## TBC1 domain family member 15 (TBC1D15) in Chlorocebus sabaeus

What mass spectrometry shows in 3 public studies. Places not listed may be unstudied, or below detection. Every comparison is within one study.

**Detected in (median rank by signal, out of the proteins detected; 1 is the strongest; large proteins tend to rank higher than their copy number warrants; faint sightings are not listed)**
- COS-7 cells: rank 1700 of 7900 (1 study)
- Vero E6 cells: rank 2200 of 5100 (2 studies, 1500 to 2800)
- Vero E6 cells (Chlorocebus sabaeus with Severe acute respiratory syndrome coronavirus 2): rank 2300 of 5200 (2 studies, 1600 to 3000)